# Danio rerio mapk1, Mitogen-activated protein kinase

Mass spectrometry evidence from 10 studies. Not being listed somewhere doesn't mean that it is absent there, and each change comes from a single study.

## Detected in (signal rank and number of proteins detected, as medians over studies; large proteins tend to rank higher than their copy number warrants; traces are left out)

- PAC2 cells [#580 of 6400 (1 study)]
- telencephalon [#220 of 700 (1 study)]
- eye [#860 of 2700 (1 study)]
- atrium [#1300 of 5300 (1 study)]
- larva [#1700 of 6000 (1 study)]
- ventricle [#1600 of 5000 (1 study)]
- embryo [#990 of 1500 (1 study)]
- liver [#3000 of 5200 (1 study)]
- larval trunk [#3200 of 5700 (1 study)]
- sperm [#3100 of 4700 (1 study)]

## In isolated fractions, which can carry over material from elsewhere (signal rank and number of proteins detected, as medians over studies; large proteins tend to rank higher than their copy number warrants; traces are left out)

- lens, cortex [#280 of 1600 (1 study)]
- lens, nucleus [#340 of 1500 (1 study)]

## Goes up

- zebrafish PAC2 embryonic cell line cultured cells | day 28 (late stationary phase) vs day 4 (early exponential phase) | 2-fold (n=3)
- zebrafish PAC2 embryonic cell line cultured cells | day 18 (early stationary phase) vs day 7 (mid-exponential phase) | 1.8-fold (n=3)